# L-lactate dehydrogenase (LDHA), Equus caballus [A0A9L0S7B8]

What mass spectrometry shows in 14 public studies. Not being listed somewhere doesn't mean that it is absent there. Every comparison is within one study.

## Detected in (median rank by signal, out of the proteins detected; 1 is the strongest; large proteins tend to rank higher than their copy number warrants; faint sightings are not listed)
articular cartilage — #41 of 3000 (1 study)
yolk sac fluid — #25 of 660 (1 study)
right atrium — #97 of 3900 (2 studies, 76 to 120)
left ventricle — #110 of 3600 (2 studies, 71 to 150)
superficial digital flexor tendon — #130 of 4600 (1 study)
deep digital flexor tendon — #120 of 3900 (1 study)
common digital extensor tendon — #120 of 3800 (1 study)
right ventricle — #150 of 4600 (1 study)
left atrium — #120 of 3100 (3 studies, 75 to 150)
endometrium — #130 of 2000 (1 study)
myofibroblasts — #220 of 3200 (1 study)
dental pulp — #180 of 880 (1 study)
synovial fluid — #130 of 420 (2 studies, 96 to 160)
seminal plasma — #290 of 550 (1 study)

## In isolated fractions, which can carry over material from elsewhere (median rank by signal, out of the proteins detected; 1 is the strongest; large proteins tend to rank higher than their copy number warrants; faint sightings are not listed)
myofibroblasts, culture medium — #59 of 610 (1 study)
co-culture, culture medium — #95 of 600 (1 study)
superficial digital flexor tendon, fascicles — #60 of 230 (1 study)
synovial fluid, depleted of abundant proteins — #73 of 280 (1 study)
endometrial mesenchymal stem cells, culture medium — #66 of 230 (1 study)
superficial digital flexor tendon, interfascicular matrix — #110 of 370 (1 study)
blood plasma, depleted of abundant proteins — #210 of 930 (1 study)